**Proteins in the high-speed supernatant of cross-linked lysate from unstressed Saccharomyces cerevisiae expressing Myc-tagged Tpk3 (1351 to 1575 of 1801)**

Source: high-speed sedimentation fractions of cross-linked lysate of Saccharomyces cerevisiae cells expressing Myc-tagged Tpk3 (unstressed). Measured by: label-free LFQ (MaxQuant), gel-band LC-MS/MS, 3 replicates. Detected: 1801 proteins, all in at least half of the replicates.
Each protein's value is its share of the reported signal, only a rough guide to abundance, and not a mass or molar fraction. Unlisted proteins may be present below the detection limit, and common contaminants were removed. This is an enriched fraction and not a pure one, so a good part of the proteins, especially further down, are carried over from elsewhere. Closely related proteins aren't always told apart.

| rank | symbol | protein id | protein | amount (ppm) |
| --- | --- | --- | --- | --- |
| 1351 | SOL2 | P37262 | 6-phosphogluconolactonase-like protein 2 | 44 |
| 1352 | PHO8 | P11491 | Repressible alkaline phosphatase | 43 |
| 1353 | RSC3 | Q06639 | Chromatin structure-remodeling complex protein RSC3 | 43 |
| 1354 | PTC5 | Q12511 | [Pyruvate dehydrogenase [acetyl-transferring]]-phosphatase 1, mitochondrial | 43 |
| 1355 | SMC1 | P32908 | Structural maintenance of chromosomes protein 1 | 43 |
| 1356 | TMA64 | Q04600 | Translation machinery-associated protein 64 | 43 |
| 1357 | AOS1 | Q06624 | DNA damage tolerance protein RHC31 | 43 |
| 1358 | CKA1 | P15790 | Casein kinase II subunit alpha | 43 |
| 1359 | SHO1 | P40073 | High osmolarity signaling protein SHO1 | 43 |
| 1360 | EMC2 | P47133 | ER membrane protein complex subunit 2 | 43 |
| 1361 | KRE33 | P53914 | RNA cytidine acetyltransferase | 43 |
| 1362 | DUS3 | Q06053 | tRNA-dihydrouridine(47) synthase [NAD(P)(+)] | 43 |
| 1363 | RPA43 | P46669 | DNA-directed RNA polymerase I subunit RPA43 | 43 |
| 1364 | DUR1,2 | P32528 | Urea amidolyase | 43 |
| 1365 | GRH1 | Q04410 | GRASP65 homolog protein 1 | 43 |
| 1366 | RMD9 | P53140 | RNA-binding protein RMD9, mitochondrial | 43 |
| 1367 | UBA2 | P52488 | Ubiquitin-activating enzyme E1-like | 43 |
| 1368 | MNN10 | P50108 | Probable alpha-1,6-mannosyltransferase MNN10 | 43 |
| 1369 | RTT10 | Q08924 | tRNA (34-2'-O)-methyltransferase regulator RTT10 | 43 |
| 1370 | SWR1 | Q05471 | Helicase SWR1 | 43 |
| 1371 | BET3 | P36149 | Trafficking protein particle complex subunit BET3 | 43 |
| 1372 | SAP190 | P36123 | SIT4-associating protein SAP190 | 43 |
| 1373 | YCK3 | P39962 | Casein kinase I homolog 3 | 42 |
| 1374 | CDC55 | Q00362 | Protein phosphatase PP2A regulatory subunit B | 42 |
| 1375 | VPS13 | Q07878 | Intermembrane lipid transfer protein VPS13 | 42 |
| 1376 | HFD1 | Q04458 | Fatty aldehyde dehydrogenase HFD1 | 42 |
| 1377 | CCA1 | P21269 | CCA tRNA nucleotidyltransferase, mitochondrial | 42 |
| 1378 | SAM3 | Q08986 | S-adenosylmethionine permease SAM3 | 42 |
| 1379 | YPR172W | Q06608 | Pyridoxamine 5'-phosphate oxidase homolog | 42 |
| 1380 | EFM1 | P38732 | Protein-lysine N-methyltransferase EFM1 | 42 |
| 1381 | PAM1 | P37304 | Protein PAM1 | 42 |
| 1382 | CHD1 | P32657 | Chromo domain-containing protein 1 | 42 |
| 1383 | TOP2 | P06786 | DNA topoisomerase 2 | 42 |
| 1384 | GET2 | P40056 | Golgi to ER traffic protein 2 | 42 |
| 1385 | RTT107 | P38850 | Regulator of Ty1 transposition protein 107 | 42 |
| 1386 | YPR127W | Q06494 | Putative pyridoxal reductase | 42 |
| 1387 | ROK1 | P45818 | ATP-dependent RNA helicase ROK1 | 42 |
| 1388 | ARP5 | P53946 | Actin-related protein 5 | 41 |
| 1389 | NUP120 | P35729 | Nucleoporin NUP120 | 41 |
| 1390 | RSA4 | P25382 | Ribosome assembly protein 4 | 41 |
| 1391 | RIX7 | Q07844 | Ribosome biogenesis ATPase RIX7 | 41 |
| 1392 | PMU1 | P36069 | Probable phosphoglycerate mutase PMU1 | 41 |
| 1393 | AIM29 | P36154 | Altered inheritance rate of mitochondria protein 29 | 41 |
| 1394 | CLC1 | P17891 | Clathrin light chain | 41 |
| 1395 | NUS1 | Q12063 | Dehydrodolichyl diphosphate synthase complex subunit NUS1 | 41 |
| 1396 | YBL055C | P34220 | Deoxyribonuclease Tat-D | 41 |
| 1397 | TOM71 | P38825 | Protein TOM71 | 41 |
| 1398 | YIR035C | P40579 | Uncharacterized oxidoreductase YIR035C | 41 |
| 1399 | RTF1 | P53064 | RNA polymerase-associated protein RTF1 | 41 |
| 1400 | PSD1 | P39006 | Phosphatidylserine decarboxylase proenzyme 1, mitochondrial | 41 |
| 1401 | GIS2 | P53849 | Zinc finger protein GIS2 | 41 |
| 1402 | CIR1 | P42940 | Probable electron transfer flavoprotein subunit beta | 41 |
| 1403 | BOI2 | P39969 | BEM1-interacting protein 2 | 41 |
| 1404 | SOF1 | P33750 | Protein SOF1 | 41 |
| 1405 | RER1 | P25560 | Protein RER1 | 40 |
| 1406 | NUP170 | P38181 | Nucleoporin NUP170 | 40 |
| 1407 | REP1 | P03871 | Partitioning protein REP1 | 40 |
| 1408 | DJP1 | P40564 | DnaJ-like protein 1 | 40 |
| 1409 | GLO2 | Q05584 | Hydroxyacylglutathione hydrolase, cytoplasmic isozyme | 40 |
| 1410 | DUS1 | P53759 | tRNA-dihydrouridine(16/17) synthase [NAD(P)(+)] | 40 |
| 1411 | NTE1 | Q04958 | Lysophospholipase NTE1 | 40 |
| 1412 | YCK1 | P23291 | Casein kinase I homolog 1 | 40 |
| 1413 | ITR1 | P30605 | Myo-inositol transporter 1 | 40 |
| 1414 | SPE2 | P21182 | S-adenosylmethionine decarboxylase proenzyme | 40 |
| 1415 | RSC6 | P25632 | Chromatin structure-remodeling complex protein RSC6 | 40 |
| 1416 | RIM2 | P38127 | Mitochondrial pyrimidine nucleotide transporter RIM2 | 40 |
| 1417 | RRP43 | P25359 | Exosome complex component RRP43 | 40 |
| 1418 | PDS5 | Q04264 | Sister chromatid cohesion protein PDS5 | 40 |
| 1419 | MDM20 | Q12387 | N-terminal acetyltransferase B complex subunit MDM20 | 39 |
| 1420 | IMP4 | P53941 | U3 small nucleolar ribonucleoprotein protein IMP4 | 39 |
| 1421 | RHO5 | P53879 | GTP-binding protein RHO5 | 39 |
| 1422 | SWA2 | Q06677 | Auxilin-like clathrin uncoating factor SWA2 | 39 |
| 1423 | TAF12 | Q03761 | SAGA complex/transcription factor TFIID complex subunit TAF12 | 39 |
| 1424 | TSC10 | P38342 | 3-ketodihydrosphingosine reductase TSC10 | 39 |
| 1425 | PDX1 | P16451 | Pyruvate dehydrogenase complex protein X component, mitochondrial | 39 |
| 1426 | GUP1 | P53154 | Membrane-bound O-acyltransferase GUP1 | 39 |
| 1427 | NDC1 | P32500 | Nucleoporin NDC1 | 39 |
| 1428 | TAF6 | P53040 | SAGA complex/transcription factor TFIID complex subunit TAF6 | 39 |
| 1429 | TDA3 | P38758 | Putative oxidoreductase TDA3 | 39 |
| 1430 | RSM10 | Q03201 | Small ribosomal subunit protein uS10m | 39 |
| 1431 | GAS3 | Q03655 | Probable 1,3-beta-glucanosyltransferase GAS3 | 39 |
| 1432 | PEP1 | P32319 | Vacuolar protein sorting/targeting protein VPS10 | 39 |
| 1433 | NMD5 | P46970 | Nonsense-mediated mRNA decay protein 5 | 38 |
| 1434 | YKL033W-A | Q86ZR7 | Probable pseudouridine-5'-phosphatase YKL033W-A | 38 |
| 1435 | GPA2 | P10823 | Guanine nucleotide-binding protein alpha-2 subunit | 38 |
| 1436 | NVJ2 | Q06833 | Nucleus-vacuole junction protein 2 | 38 |
| 1437 | UBR1 | P19812 | E3 ubiquitin-protein ligase UBR1 | 38 |
| 1438 | NUT1 | P53114 | Mediator of RNA polymerase II transcription subunit 5 | 38 |
| 1439 | UBC13 | P52490 | Ubiquitin-conjugating enzyme E2 13 | 38 |
| 1440 | SEC62 | P21825 | Translocation protein SEC62 | 38 |
| 1441 | MRP20 | P32387 | Large ribosomal subunit protein uL23m | 38 |
| 1442 | RML2 | P32611 | Large ribosomal subunit protein uL2m | 38 |
| 1443 | TAN1 | P53072 | tRNA acetyltransferase TAN1 | 38 |
| 1444 | RGR1 | P19263 | Mediator of RNA polymerase II transcription subunit 14 | 38 |
| 1445 | MTD1 | Q02046 | Methylenetetrahydrofolate dehydrogenase [NAD(+)] | 38 |
| 1446 | RPP2B | P02400 | Large ribosomal subunit protein P2B | 38 |
| 1447 | MCX1 | P38323 | ATP-dependent clpX-like chaperone, mitochondrial | 38 |
| 1448 | UTP25 | P40498 | U3 small nucleolar RNA-associated protein 25 | 37 |
| 1449 | NOC3 | Q07896 | Nucleolar complex-associated protein 3 | 37 |
| 1450 | CMP2 | P14747 | Serine/threonine-protein phosphatase 2B catalytic subunit A2 | 37 |
| 1451 | CET1 | O13297 | mRNA-capping enzyme subunit beta | 37 |
| 1452 | YML6 | P51998 | Large ribosomal subunit protein uL4m | 37 |
| 1453 | ARE2 | P53629 | Sterol O-acyltransferase 2 | 37 |
| 1454 | PTA1 | Q01329 | Pre-tRNA-processing protein PTA1 | 37 |
| 1455 | RAI1 | P53063 | Decapping nuclease RAI1 | 37 |
| 1456 | DCS2 | Q12123 | Inactive diphosphatase DCS2 | 37 |
| 1457 | RFC3 | P38629 | Replication factor C subunit 3 | 37 |
| 1458 | POL3 | P15436 | DNA polymerase delta catalytic subunit | 37 |
| 1459 | COQ1 | P18900 | Hexaprenyl pyrophosphate synthase, mitochondrial | 37 |
| 1460 | BGL2 | P15703 | Glucan 1,3-beta-glucosidase | 37 |
| 1461 | SIM1 | P40472 | Probable secreted beta-glucosidase SIM1 | 37 |
| 1462 | YME1 | P32795 | Mitochondrial inner membrane i-AAA protease supercomplex subunit YME1 | 37 |
| 1463 | GBP2 | P25555 | Serine/arginine (SR)-type shuttling mRNA binding protein GBP2 | 36 |
| 1464 | UBC1 | P21734 | Ubiquitin-conjugating enzyme E2 1 | 36 |
| 1465 | HYR1 | P40581 | Glutathione peroxidase-like peroxiredoxin HYR1 | 36 |
| 1466 | YDR061W | Q12298 | Uncharacterized ABC transporter ATP-binding protein YDR061W | 36 |
| 1467 | ATG42 | P38109 | Vacuolar serine-type carboxypeptidase ATG42 | 36 |
| 1468 | ESF1 | Q06344 | Pre-rRNA-processing protein ESF1 | 36 |
| 1469 | COX9 | P07255 | Cytochrome c oxidase subunit 9, mitochondrial | 36 |
| 1470 | COX15 | P40086 | Heme A synthase COX15 | 36 |
| 1471 | RAT1 | Q02792 | 5'-3' exoribonuclease 2 | 36 |
| 1472 | NOT3 | P06102 | General negative regulator of transcription subunit 3 | 36 |
| 1473 | MAM33 | P40513 | Mitochondrial acidic protein MAM33 | 36 |
| 1474 | NCE103 | P53615 | Carbonic anhydrase | 36 |
| 1475 | NUP157 | P40064 | Nucleoporin NUP157 | 36 |
| 1476 | FAT1 | P38225 | Very long-chain fatty acid transport protein | 36 |
| 1477 | RNT1 | Q02555 | Ribonuclease 3 | 36 |
| 1478 | DBP7 | P36120 | ATP-dependent RNA helicase DBP7 | 36 |
| 1479 | MPD1 | Q12404 | Protein disulfide-isomerase MPD1 | 36 |
| 1480 | NUP100 | Q02629 | Nucleoporin NUP100/NSP100 | 36 |
| 1481 | ALG12 | P53730 | Dol-P-Man:Man(7)GlcNAc(2)-PP-Dol alpha-1,6-mannosyltransferase | 36 |
| 1482 | SEC15 | P22224 | Exocyst complex component SEC15 | 36 |
| 1483 | CTF4 | Q01454 | DNA polymerase alpha-binding protein | 36 |
| 1484 | TOM1 | Q03280 | E3 ubiquitin-protein ligase TOM1 | 36 |
| 1485 | MRPS9 | P38120 | Small ribosomal subunit protein uS9m | 35 |
| 1486 | MHR1 | Q06630 | Large ribosomal subunit protein mL67 | 35 |
| 1487 | RSC4 | Q02206 | Chromatin structure-remodeling complex subunit RSC4 | 35 |
| 1488 | KIN2 | P13186 | Serine/threonine-protein kinase KIN2 | 35 |
| 1489 | YCK2 | P23292 | Casein kinase I homolog 2 | 35 |
| 1490 | NUP192 | P47054 | Nucleoporin NUP192 | 35 |
| 1491 | PLP2 | Q12017 | Phosducin-like protein 2 | 35 |
| 1492 | PGA3 | Q12746 | Plasma membrane-associated coenzyme Q6 reductase PGA3 | 35 |
| 1493 | RSM28 | Q03430 | Small ribosomal subunit protein mS46 | 35 |
| 1494 | PSP2 | P50109 | Protein PSP2 | 35 |
| 1495 | NNR2 | P36059 | ATP-dependent (S)-NAD(P)H-hydrate dehydratase | 35 |
| 1496 | CNS1 | P33313 | Hsp70/Hsp90 co-chaperone CNS1 | 35 |
| 1497 | TRM732 | Q03496 | tRNA (32-2'-O)-methyltransferase regulator TRM732 | 35 |
| 1498 | PSG1 | P36081 | PMA1 stabilization in the Golgi protein 1 | 35 |
| 1499 | CWH43 | P25618 | Protein CWH43 | 35 |
| 1500 | IKI1 | P38874 | Elongator complex protein 5 | 35 |
| 1501 | OSH2 | Q12451 | Oxysterol-binding protein homolog 2 | 35 |
| 1502 | SPA2 | P23201 | Protein SPA2 | 35 |
| 1503 | BMS1 | Q08965 | Ribosome biogenesis protein BMS1 | 35 |
| 1504 | APL5 | Q08951 | AP-3 complex subunit delta | 35 |
| 1505 | YER134C | P40081 | Putative magnesium-dependent phosphatase YER134C | 34 |
| 1506 | STV1 | P37296 | V-type proton ATPase subunit a, Golgi isoform | 34 |
| 1507 | THI80 | P35202 | Thiamine pyrophosphokinase | 34 |
| 1508 | MRPL22 | P53881 | Large ribosomal subunit protein uL22m | 34 |
| 1509 | MRPL8 | P22353 | Large ribosomal subunit protein bL17m | 34 |
| 1510 | KEI1 | Q06346 | Inositol phosphorylceramide synthase regulatory subunit KEI1 | 34 |
| 1511 | REI1 | P38344 | Cytoplasmic 60S subunit biogenesis factor REI1 | 34 |
| 1512 | LOS1 | P33418 | Exportin-T | 34 |
| 1513 | HPR1 | P17629 | THO complex subunit HPR1 | 34 |
| 1514 | YJR142W | P47173 | Uncharacterized protein YJR142W | 34 |
| 1515 | CMK2 | P22517 | Calcium/calmodulin-dependent protein kinase II | 34 |
| 1516 | RFC2 | P40348 | Replication factor C subunit 2 | 34 |
| 1517 | DDP1 | Q99321 | Diphosphoinositol polyphosphate phosphohydrolase DDP1 | 33 |
| 1518 | GAL83 | Q04739 | SNF1 protein kinase subunit beta-3 | 33 |
| 1519 | MRPS28 | P21771 | Small ribosomal subunit protein uS15m | 33 |
| 1520 | HAM1 | P47119 | Inosine triphosphate pyrophosphatase | 33 |
| 1521 | UFD4 | P33202 | Ubiquitin fusion degradation protein 4 | 33 |
| 1522 | BNA7 | Q04066 | Kynurenine formamidase | 33 |
| 1523 | SLM1 | P40485 | Phosphatidylinositol 4,5-bisphosphate-binding protein SLM1 | 33 |
| 1524 | SWD2 | P36104 | COMPASS component SWD2 | 33 |
| 1525 | PHO2 | P07269 | Regulatory protein PHO2 | 33 |
| 1526 | KAE1 | P36132 | tRNA N6-adenosine threonylcarbamoyltransferase | 33 |
| 1527 | NOP4 | P37838 | Nucleolar protein 4 | 33 |
| 1528 | PRP19 | P32523 | Pre-mRNA-processing factor 19 | 33 |
| 1529 | NUP188 | P52593 | Nucleoporin NUP188 | 33 |
| 1530 | NPY1 | P53164 | NAD-capped RNA hydrolase NPY1 | 33 |
| 1531 | NUP159 | P40477 | Nucleoporin NUP159 | 33 |
| 1532 | RSM7 | P47150 | Small ribosomal subunit protein uS7m | 33 |
| 1533 | TAH18 | Q12181 | NADPH-dependent diflavin oxidoreductase 1 | 33 |
| 1534 | SAP155 | P43612 | SIT4-associating protein SAP155 | 33 |
| 1535 | RBK1 | P25332 | Ribokinase | 33 |
| 1536 | ADP1 | P25371 | Probable ATP-dependent permease | 33 |
| 1537 | ERP2 | P39704 | Protein ERP2 | 33 |
| 1538 | ATP20 | Q12233 | ATP synthase subunit g, mitochondrial | 33 |
| 1539 | GUT2 | P32191 | Glycerol-3-phosphate dehydrogenase, mitochondrial | 33 |
| 1540 | GGA1 | Q06336 | ADP-ribosylation factor-binding protein GGA1 | 33 |
| 1541 | CAR2 | P07991 | Ornithine aminotransferase | 33 |
| 1542 | MSH6 | Q03834 | DNA mismatch repair protein MSH6 | 32 |
| 1543 | SWH1 | P35845 | Oxysterol-binding protein homolog 1 | 32 |
| 1544 | KEL1 | P38853 | Kelch repeat-containing protein 1 | 32 |
| 1545 | PSP1 | P50896 | Protein PSP1 | 32 |
| 1546 | TRM10 | Q12400 | tRNA (guanine(9)-N1)-methyltransferase | 32 |
| 1547 | DET1 | Q99288 | Broad-range acid phosphatase DET1 | 32 |
| 1548 | NNT1 | Q05874 | Protein N-terminal and lysine N-methyltransferase EFM7 | 32 |
| 1549 | THO2 | P53552 | THO complex subunit 2 | 32 |
| 1550 | PBS2 | P08018 | MAP kinase kinase PBS2 | 32 |
| 1551 | GSH1 | P32477 | Glutamate--cysteine ligase | 32 |
| 1552 | RAS1 | P01119 | Ras-like protein 1 | 32 |
| 1553 | MRPS18 | P42847 | Small ribosomal subunit protein uS11m | 32 |
| 1554 | ADD66 | P36040 | Proteasome assembly chaperone 2 | 32 |
| 1555 | SWI3 | P32591 | SWI/SNF complex subunit SWI3 | 32 |
| 1556 | CWP1 | P28319 | Cell wall protein CWP1 | 32 |
| 1557 | PHO90 | P39535 | Low-affinity phosphate transporter PHO90 | 32 |
| 1558 | MTR10 | Q99189 | mRNA transport regulator MTR10 | 31 |
| 1559 | DUN1 | P39009 | DNA damage response protein kinase DUN1 | 31 |
| 1560 | YBR056W | P38081 | Uncharacterized glycosyl hydrolase YBR056W | 31 |
| 1561 | SSM4 | P40318 | ERAD-associated E3 ubiquitin-protein ligase DOA10 | 31 |
| 1562 | AIM24 | P47127 | Altered inheritance of mitochondria protein 24, mitochondrial | 31 |
| 1563 | YGR111W | P53265 | Uncharacterized protein YGR111W | 31 |
| 1564 | UBP12 | P39538 | Ubiquitin carboxyl-terminal hydrolase 12 | 31 |
| 1565 | MET10 | P39692 | Sulfite reductase [NADPH] flavoprotein component | 31 |
| 1566 | PTK2 | P47116 | Serine/threonine-protein kinase PTK2/STK2 | 31 |
| 1567 | UTP4 | Q06679 | U3 small nucleolar RNA-associated protein 4 | 31 |
| 1568 | POP2 | P39008 | Poly(A) ribonuclease POP2 | 31 |
| 1569 | DFM1 | Q12743 | DER1-like family member protein 1 | 31 |
| 1570 | MSN5 | P52918 | Protein MSN5 | 31 |
| 1571 | CYR1 | P08678 | Adenylate cyclase | 31 |
| 1572 | GAB1 | P41733 | GPI transamidase component GAB1 | 31 |
| 1573 | HSP42 | Q12329 | Heat shock protein 42 | 31 |
| 1574 | KAP114 | P53067 | Importin subunit beta-5 | 30 |
| 1575 | GIP3 | Q03016 | GLC7-interacting protein 3 | 30 |